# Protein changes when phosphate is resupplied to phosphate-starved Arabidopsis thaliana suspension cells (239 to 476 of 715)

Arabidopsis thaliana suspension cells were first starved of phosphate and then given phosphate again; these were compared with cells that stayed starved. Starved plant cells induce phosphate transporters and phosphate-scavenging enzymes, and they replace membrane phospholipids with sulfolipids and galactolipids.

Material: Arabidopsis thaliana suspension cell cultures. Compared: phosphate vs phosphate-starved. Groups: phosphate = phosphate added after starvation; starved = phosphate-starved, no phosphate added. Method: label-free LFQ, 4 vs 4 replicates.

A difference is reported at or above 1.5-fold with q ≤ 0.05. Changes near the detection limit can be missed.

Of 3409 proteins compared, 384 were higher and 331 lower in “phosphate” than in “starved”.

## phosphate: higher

| id | name | fold | same direction in |
| --- | --- | --- | --- |
| PFD3 | Prefoldin subunit 3 | 2.4x | 4/4 |
| At3g62240 | RING/U-box superfamily protein | 2.4x | 4/4 |
| GK-2 | Guanylate kinase 2 | 2.4x | 4/4 |
| LARP1A | La-related protein 1A | 2.4x | 4/4 |
| AT1G03220.1 | Eukaryotic aspartyl protease family protein | 2.3x | 4/4 |
| ADK | Adenylate kinase 1, chloroplastic | 2.3x | 4/4 |
| LHT1 | Lysine histidine transporter 1 | 2.3x | 4/4 |
| AT4G15420 | Ubiquitin fusion degradation UFD1 family protein | 2.3x | 4/4 |
| At2g47250 | Probable pre-mRNA-splicing factor ATP-dependent RNA helicase DEAH3 | 2.3x | 4/4 |
| RH10 | DEAD-box ATP-dependent RNA helicase 10 | 2.3x | 4/4 |
| BAM1 | Beta-amylase 1, chloroplastic | 2.3x | 4/4 |
| RPL19B | Large ribosomal subunit protein eL19z | 2.3x | 4/4 |
| AT5G50310.1 | Galactose oxidase/kelch repeat superfamily protein | 2.3x | 4/4 |
| NUCL1 | Nucleolin 1 | 2.3x | 4/4 |
| WDR12 | Ribosome biogenesis protein WDR12 homolog | 2.3x | 4/4 |
| PCN | WD repeat-containing protein PCN | 2.2x | 4/4 |
| BGAL1 | Beta-galactosidase 1 | 2.2x | 4/4 |
| RH14 | DEAD-box ATP-dependent RNA helicase 14 | 2.2x | 4/4 |
| AT2G16660 | Major facilitator superfamily protein | 2.2x | 4/4 |
| HDG6 | Homeobox-leucine zipper protein HDG6 | 2.2x | 4/4 |
| SDN3 | Small RNA degrading nuclease 3 | 2.2x | 4/4 |
| RPL18AC | Large ribosomal subunit protein eL20x | 2.2x | 4/4 |
| FAD-OXR | Berberine bridge enzyme-like 22 | 2.2x | 4/4 |
| At5g11240 | transducin family protein / WD-40 repeat family protein | 2.2x | 4/4 |
| RTNLB2 | Reticulon-like protein B2 | 2.2x | 4/4 |
| RPS3AB | Small ribosomal subunit protein eS1y | 2.2x | 4/4 |
| RH13 | DEAD-box ATP-dependent RNA helicase 13 | 2.2x | 4/4 |
| At4g25900 | Galactose mutarotase-like superfamily protein | 2.2x | 4/4 |
| AT2G45730.1 | eukaryotic initiation factor 3 gamma subunit family protein | 2.2x | 4/4 |
| AT5G57120 | nucleolar/coiled-body phosphoprotein | 2.2x | 4/4 |
| NRPA2 | DNA-directed RNA polymerase I subunit 2 | 2.2x | 4/4 |
| RRP6L2 | Protein RRP6-like 2 | 2.1x | 4/4 |
| RACK1C | Small ribosomal subunit protein RACK1x | 2.1x | 4/4 |
| CMT3 | DNA (cytosine-5)-methyltransferase CMT3 | 2.1x | 4/4 |
| EIF4B3 | Eukaryotic translation initiation factor 4B3 | 2.1x | 4/4 |
| At4g23540 | ARM repeat superfamily protein | 2.1x | 4/4 |
| TIO | Serine/threonine-protein kinase TIO | 2.1x | 4/4 |
| FIB1 | rRNA 2'-O-methyltransferase fibrillarin 1 | 2.1x | 4/4 |
| RRP45B | Exosome complex component RRP45B | 2.1x | 4/4 |
| AT3G07090 | PPPDE putative thiol peptidase family protein | 2.1x | 4/4 |
| APY1 | Apyrase 1 | 2.1x | 4/4 |
| EMB514 | Protein EMBRYO DEFECTIVE 514 | 2.1x | 4/4 |
| RPL38A | Large ribosomal subunit protein eL38z/eL38y | 2.1x | 4/4 |
| RPL9D | Large ribosomal subunit protein uL6x | 2.1x | 3/3 |
| DGR2 | Protein DUF642 L-GALACTONO-1,4-LACTONE-RESPONSIVE GENE 2 | 2x | 4/4 |
| TOPP6 | Serine/threonine-protein phosphatase PP1 isozyme 6 | 2x | 4/4 |
| RPS28A | Small ribosomal subunit protein eS28z/eS28y | 2x | 4/4 |
| PUX10 | Plant UBX domain-containing protein 10 | 2x | 4/4 |
| EIF(ISO)4G2 | Eukaryotic translation initiation factor isoform 4G-2 | 2x | 4/4 |
| AT5G05210 | Surfeit locus protein 6 | 2x | 4/4 |
| At3g21540 | transducin family protein / WD-40 repeat family protein | 2x | 4/4 |
| RACK1B | Small ribosomal subunit protein RACK1y | 2x | 4/4 |
| PRMT3 | Probable protein arginine N-methyltransferase 3 | 2x | 4/4 |
| TIM17-2 | Mitochondrial import inner membrane translocase subunit TIM17-2 | 2x | 4/4 |
| FIB2 | rRNA 2'-O-methyltransferase fibrillarin 2 | 2x | 4/4 |
| RPL30B | Large ribosomal subunit protein eL30y | 2x | 4/4 |
| EHD2 | EH domain-containing protein 2 | 2x | 4/4 |
| AT5G64420.1 | DNA polymerase V family | 2x | 4/4 |
| PATL1 | Patellin-1 | 2x | 4/4 |
| XTH22 | Xyloglucan endotransglucosylase/hydrolase protein 22 | 2x | 4/4 |
| At5g24840 | tRNA (guanine-N(7)-)-methyltransferase | 2x | 4/4 |
| EBP2 | Probable rRNA-processing protein EBP2 homolog | 2x | 4/4 |
| At5g33300 | chromosome-associated kinesin-like protein | 1.9x | 4/4 |
| RPS7B | Small ribosomal subunit protein eS7y | 1.9x | 4/4 |
| RPS12A | Small ribosomal subunit protein eS12z | 1.9x | 4/4 |
| At1g76160 | SKU5 similar 5 | 1.9x | 4/4 |
| TPS11 | Probable alpha,alpha-trehalose-phosphate synthase [UDP-forming] 11 | 1.9x | 4/4 |
| RPS7C | Small ribosomal subunit protein eS7x | 1.9x | 4/4 |
| RPL8C | Large ribosomal subunit protein uL2x | 1.9x | 4/4 |
| TOP2 | DNA topoisomerase 2 | 1.9x | 3/3 |
| AT1G43860 | sequence-specific DNA binding transcription factor | 1.9x | 4/4 |
| At5g13200 | GEM-like protein 5 | 1.9x | 4/4 |
| BOP1 | Ribosome biogenesis protein BOP1 homolog | 1.9x | 4/4 |
| At5g55050 | GDSL esterase/lipase At5g55050 | 1.9x | 4/4 |
| EXA1 | Protein ESSENTIAL FOR POTEXVIRUS ACCUMULATION 1 | 1.9x | 4/4 |
| At1g65030 | Transducin/WD40 repeat-like superfamily protein | 1.9x | 4/4 |
| NRP1 | NAP1-related protein 1 | 1.9x | 4/4 |
| DMT1 | DNA (cytosine-5)-methyltransferase 1 | 1.9x | 4/4 |
| TSN2 | Ribonuclease TUDOR 2 | 1.9x | 4/4 |
| RPP2B | Large ribosomal subunit protein P2y | 1.9x | 4/4 |
| KIN14C/KIN14D | Kinesin-like protein KIN-14C | 1.9x | 4/4 |
| At2g03820 | nonsense-mediated mRNA decay NMD3 family protein | 1.9x | 4/4 |
| At5g44320 | Eukaryotic translation initiation factor 3 subunit 7 (eIF-3) | 1.9x | 4/4 |
| RH48 | Probable DEAD-box ATP-dependent RNA helicase 48 | 1.9x | 4/4 |
| TSN1 | Ribonuclease TUDOR 1 | 1.9x | 4/4 |
| AT3G16760 | Tetratricopeptide repeat (TPR)-like superfamily protein | 1.9x | 4/4 |
| AGD7 | ADP-ribosylation factor GTPase-activating protein AGD7 | 1.9x | 3/3 |
| CPSF160 | Cleavage and polyadenylation specificity factor subunit 1 | 1.9x | 4/4 |
| RPL13AD | Large ribosomal subunit protein uL13w | 1.9x | 4/4 |
| AT1G03230.1 | Eukaryotic aspartyl protease family protein | 1.8x | 4/4 |
| At1g78850/At1g78860 | EP1-like glycoprotein 3 | 1.8x | 4/4 |
| WHY2 | Single-stranded DNA-binding protein WHY2, mitochondrial | 1.8x | 4/4 |
| CPN60A2 | Chaperonin 60 subunit alpha 2, chloroplastic | 1.8x | 4/4 |
| At3g26560 | Probable pre-mRNA-splicing factor ATP-dependent RNA helicase DEAH5 | 1.8x | 4/4 |
| RPL24B/RPL24A | Large ribosomal subunit protein eL24y | 1.8x | 4/4 |
| CKA1 | Casein kinase II subunit alpha-1 | 1.8x | 4/4 |
| AT5G35430.1 | Tetratricopeptide repeat (TPR)-like superfamily protein | 1.8x | 4/4 |
| DHS1 | Phospho-2-dehydro-3-deoxyheptonate aldolase 1, chloroplastic | 1.8x | 4/4 |
| PDR2 | Probable manganese-transporting ATPase PDR2 | 1.8x | 4/4 |
| At1g04190 | Tetratricopeptide repeat (TPR)-like superfamily protein | 1.8x | 4/4 |
| At1g04680 | Probable pectate lyase 1 | 1.8x | 4/4 |
| AT3G12670.1 | CTP synthase family protein | 1.8x | 4/4 |
| AT3G61820.1 | Eukaryotic aspartyl protease family protein | 1.8x | 4/4 |
| RPS12C | Small ribosomal subunit protein eS12y | 1.8x | 4/4 |
| At2g20280 | Zinc finger CCCH domain-containing protein 21 | 1.8x | 4/4 |
| RPS8A | Small ribosomal subunit protein eS8z | 1.8x | 4/4 |
| DRG3 | Developmentally-regulated G-protein 3 | 1.8x | 4/4 |
| At2g02160 | Zinc finger CCCH domain-containing protein 17 | 1.8x | 4/4 |
| PATL2 | Patellin-2 | 1.8x | 4/4 |
| UGE3 | Bifunctional UDP-glucose 4-epimerase and UDP-xylose 4-epimerase 3 | 1.8x | 4/4 |
| At5g60250 | zinc finger (C3HC4-type RING finger) family protein | 1.8x | 4/4 |
| At5g14600 | S-adenosyl-L-methionine-dependent methyltransferases superfamily protein | 1.8x | 4/4 |
| AT2G28310 | trimethylguanosine synthase (DUF707) | 1.8x | 4/4 |
| RAD23A | Probable ubiquitin receptor RAD23a | 1.8x | 4/4 |
| PGIP1 | Polygalacturonase inhibitor 1 | 1.8x | 4/4 |
| AT1G06720 | P-loop containing nucleoside triphosphate hydrolases superfamily protein | 1.8x | 4/4 |
| AT5G66920.1 | SKU5 similar 17 | 1.8x | 4/4 |
| GRDP1 | Glycine-rich domain-containing protein 1 | 1.8x | 4/4 |
| NOP5-1 | Probable nucleolar protein 5-1 | 1.7x | 4/4 |

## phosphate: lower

| gene | description | fold | same direction in |
| --- | --- | --- | --- |
| AT4G19880 | Glutathione S-transferase family protein | 2x | 4/4 |
| CYS1 | Cysteine proteinase inhibitor 1 | 2x | 4/4 |
| MO2 | Monooxygenase 2 | 2x | 4/4 |
| NIT1 | Nitrilase 1 | 2x | 4/4 |
| FBA2 | Fructose-bisphosphate aldolase 2, chloroplastic | 1.9x | 4/4 |
| GSTL2 | Glutathione S-transferase L2, chloroplastic | 1.9x | 4/4 |
| FAH | Fumarylacetoacetase | 1.9x | 4/4 |
| ATX1 | Copper transport protein ATX1 | 1.9x | 4/4 |
| LRX3 | Leucine-rich repeat extensin-like protein 3 | 1.9x | 4/4 |
| At5g42850 | Thioredoxin-like protein Clot | 1.9x | 4/4 |
| PER17 | Peroxidase 17 | 1.9x | 4/4 |
| RBCS-1A | Ribulose bisphosphate carboxylase small subunit 1A, chloroplastic | 1.9x | 4/4 |
| APT1 | Adenine phosphoribosyltransferase 1, chloroplastic | 1.9x | 4/4 |
| PAP6 | Plastid-lipid-associated protein 6, chloroplastic | 1.9x | 4/4 |
| ENODL15 | Early nodulin-like protein 15 | 1.9x | 4/4 |
| MES2 | Methylesterase 2 | 1.9x | 4/4 |
| EXPA4/EXPA10/EXPA9/… | Expansin-A4 | 1.9x | 4/4 |
| AHASS2 | Acetolactate synthase small subunit 2, chloroplastic | 1.9x | 4/4 |
| AAE15 | Long-chain-fatty-acid--[acyl-carrier-protein] ligase AEE15, chloroplastic | 1.9x | 4/4 |
| CCH | Copper transport protein CCH | 1.9x | 4/4 |
| AT2G21385 | Uncharacterized protein | 1.9x | 4/4 |
| At1g60710 | Probable aldo-keto reductase 4 | 1.9x | 4/4 |
| RPE | Ribulose-5-phosphate-3-epimerase, chloroplastic | 1.9x | 4/4 |
| AT3G23600 | alpha/beta-Hydrolases superfamily protein | 1.9x | 4/4 |
| APS4 | ATP sulfurylase 4, chloroplastic | 1.9x | 4/4 |
| MOS11 | Protein MODIFIER OF SNC1 11 | 1.8x | 4/4 |
| SIR | Assimilatory sulfite reductase (ferredoxin), chloroplastic | 1.8x | 4/4 |
| PGMP | Phosphoglucomutase, chloroplastic | 1.8x | 4/4 |
| At1g31760 | SWIB/MDM2 domain superfamily protein | 1.8x | 3/3 |
| PLAT1 | PLAT domain-containing protein 1 | 1.8x | 4/4 |
| MTX1 | Mitochondrial outer membrane import complex protein METAXIN | 1.8x | 4/4 |
| AT4G22530 | S-adenosyl-L-methionine-dependent methyltransferases superfamily protein | 1.8x | 4/4 |
| PER30 | Peroxidase 30 | 1.8x | 4/4 |
| AT5G47860.1 | Gut esterase (DUF1350) | 1.8x | 4/4 |
| AT4G37370.1 | cytochrome P450%2C family 81%2C subfamily D%2C polypeptide 8 | 1.8x | 4/4 |
| DAAT | D-amino-acid transaminase, chloroplastic | 1.8x | 4/4 |
| FRO1 | NADH dehydrogenase [ubiquinone] iron-sulfur protein 4, mitochondrial | 1.8x | 4/4 |
| TKL-1 | Transketolase-1, chloroplastic | 1.8x | 4/4 |
| At3g04950 | SEC-C motif protein | 1.8x | 4/4 |
| At5g16450 | Putative 4-hydroxy-4-methyl-2-oxoglutarate aldolase 2 | 1.8x | 4/4 |
| AGAL3 | Alpha-galactosidase 3 | 1.8x | 4/4 |
| AGAL1 | Alpha-galactosidase 1 | 1.8x | 4/4 |
| AARE | Acylamino-acid-releasing enzyme | 1.8x | 4/4 |
| LGALDH | L-galactose dehydrogenase | 1.8x | 4/4 |
| CBR2 | NADH-cytochrome b5 reductase-like protein | 1.8x | 4/4 |
| GSH1 | Glutamate--cysteine ligase, chloroplastic | 1.8x | 4/4 |
| AGT2 | Alanine--glyoxylate aminotransferase 2 homolog 1, mitochondrial | 1.8x | 4/4 |
| AT1G48620.1 | high mobility group A5 | 1.8x | 4/4 |
| DHQS | 3-dehydroquinate synthase, chloroplastic | 1.8x | 4/4 |
| HIR1 | Hypersensitive-induced response protein 1 | 1.8x | 4/4 |
| RLK902 | Probable inactive receptor kinase RLK902 | 1.8x | 4/4 |
| FAB2 | Stearoyl-[acyl-carrier-protein] 9-desaturase 7, chloroplastic | 1.8x | 4/4 |
| HIR2 | Hypersensitive-induced response protein 2 | 1.8x | 4/4 |
| APX1 | L-ascorbate peroxidase 1, cytosolic | 1.8x | 4/4 |
| APA1 | Aspartic proteinase A1 | 1.8x | 4/4 |
| At4g12390 | pectin methylesterase inhibitor 1 | 1.8x | 4/4 |
| CAT3 | Catalase-3 | 1.8x | 4/4 |
| LFNR2 | Ferredoxin--NADP reductase, leaf isozyme 2, chloroplastic | 1.8x | 4/4 |
| MSSP2 | Monosaccharide-sensing protein 2 | 1.8x | 4/4 |
| NPC3 | Non-specific phospholipase C3 | 1.8x | 4/4 |
| SOX | Sulfite oxidase | 1.8x | 4/4 |
| At3g15890 | PTI1-like tyrosine-protein kinase At3g15890 | 1.8x | 4/4 |
| GSTZ1 | Glutathione S-transferase Z1 | 1.8x | 4/4 |
| CTIMC | Triosephosphate isomerase, cytosolic | 1.7x | 4/4 |
| ECI2 | Enoyl-CoA delta isomerase 2, peroxisomal | 1.7x | 4/4 |
| GGCT2;3 | Gamma-glutamylcyclotransferase 2-3 | 1.7x | 4/4 |
| DJ1A | Protein DJ-1 homolog A | 1.7x | 4/4 |
| At1g63290 | Aldolase-type TIM barrel family protein | 1.7x | 4/4 |
| XTH4 | Xyloglucan endotransglucosylase/hydrolase protein 4 | 1.7x | 4/4 |
| GLO1 | Glycolate oxidase 1 | 1.7x | 4/4 |
| HS1 | Stress-response A/B barrel domain-containing protein HS1 | 1.7x | 4/4 |
| CSY3 | Citrate synthase 3, peroxisomal | 1.7x | 4/4 |
| GSTU19 | Glutathione S-transferase U19 | 1.7x | 4/4 |
| OASB | Cysteine synthase, chloroplastic/chromoplastic | 1.7x | 4/4 |
| ZDS1 | Zeta-carotene desaturase, chloroplastic/chromoplastic | 1.7x | 3/3 |
| PAP8 | Probable plastid-lipid-associated protein 8, chloroplastic | 1.7x | 4/4 |
| JAL17 | Jacalin-related lectin 17 | 1.7x | 4/4 |
| SUS3 | Sucrose synthase 3 | 1.7x | 4/4 |
| ISPG | 4-hydroxy-3-methylbut-2-en-1-yl diphosphate synthase (ferredoxin), chloroplastic | 1.7x | 4/4 |
| TIM | Triosephosphate isomerase, chloroplastic | 1.7x | 4/4 |
| GDPD5 | Glycerophosphodiester phosphodiesterase GDPD5 | 1.7x | 2/2 |
| GAPC2 | Glyceraldehyde-3-phosphate dehydrogenase GAPC2, cytosolic | 1.7x | 4/4 |
| S-ACP-DES5 | Stearoyl-[acyl-carrier-protein] 9-desaturase 5, chloroplastic | 1.7x | 4/4 |
| LACS7 | Long chain acyl-CoA synthetase 7, peroxisomal | 1.7x | 4/4 |
| POP2 | Gamma-aminobutyrate transaminase POP2, mitochondrial | 1.7x | 4/4 |
| At5g64430 | Octicosapeptide/Phox/Bem1p family protein | 1.7x | 4/4 |
| AT1G02816 | pectinesterase (Protein of unknown function%2C DUF538) | 1.7x | 3/3 |
| OMA1 | Mitochondrial metalloendopeptidase OMA1 | 1.7x | 4/4 |
| AMY3 | Alpha-amylase 3, chloroplastic | 1.7x | 4/4 |
| CYN | Cyanate hydratase | 1.7x | 4/4 |
| PHYB/PHYD | Phytochrome B | 1.7x | 3/3 |
| PYD2 | Dihydropyrimidinase | 1.7x | 4/4 |
| PBB2/PBB1 | Proteasome subunit beta type-7-B | 1.7x | 4/4 |
| At3g20380 | TRAF-like family protein | 1.7x | 4/4 |
| ACO3 | Aconitate hydratase 3, mitochondrial | 1.7x | 4/4 |
| AIM1 | Peroxisomal fatty acid beta-oxidation multifunctional protein AIM1 | 1.7x | 4/4 |
| GLX1 | Lactoylglutathione lyase GLX1 | 1.7x | 4/4 |
| PHS2 | Alpha-glucan phosphorylase 2, cytosolic | 1.7x | 4/4 |
| ILL1 | IAA-amino acid hydrolase ILR1-like 1 | 1.6x | 4/4 |
| GDH1 | Glutamate dehydrogenase 1 | 1.6x | 4/4 |
| RPL18B | Large ribosomal subunit protein eL18y | 1.6x | 3/3 |
| At4g26620 | Sucrase/ferredoxin-like family protein | 1.6x | 4/4 |
| PAT | Bifunctional aspartate aminotransferase and glutamate/aspartate-prephenate aminotransferase | 1.6x | 4/4 |
| PME3 | Pectinesterase/pectinesterase inhibitor 3 | 1.6x | 4/4 |
| At3g16190 | Probable inactive nicotinamidase At3g16190 | 1.6x | 2/2 |
| SBE2.1 | 1,4-alpha-glucan-branching enzyme 2-1, chloroplastic/amyloplastic | 1.6x | 4/4 |
| AT1G23440 | Peptidase C15%2C pyroglutamyl peptidase I-like protein | 1.6x | 4/4 |
| SPR1 | Protein SPIRAL1 | 1.6x | 4/4 |
| At1g07660 | Histone H4 | 1.6x | 4/4 |
| IDH2 | Isocitrate dehydrogenase [NAD] regulatory subunit 2, mitochondrial | 1.6x | 4/4 |
| PURA | Adenylosuccinate synthetase, chloroplastic | 1.6x | 4/4 |
| HCF101 | Fe-S cluster assembly factor HCF101, chloroplastic | 1.6x | 4/4 |
| ALEU | Thiol protease aleurain | 1.6x | 4/4 |
| SQS1 | Squalene synthase 1 | 1.6x | 4/4 |
| BAS1 | 2-Cys peroxiredoxin BAS1, chloroplastic | 1.6x | 4/4 |
| MSD1 | Superoxide dismutase [Mn] 1, mitochondrial | 1.6x | 4/4 |
| PAP10 | Purple acid phosphatase 10 | 1.6x | 4/4 |
| CSY4 | Citrate synthase 4, mitochondrial | 1.6x | 4/4 |
| GSA2 | Glutamate-1-semialdehyde 2,1-aminomutase 2, chloroplastic | 1.6x | 4/4 |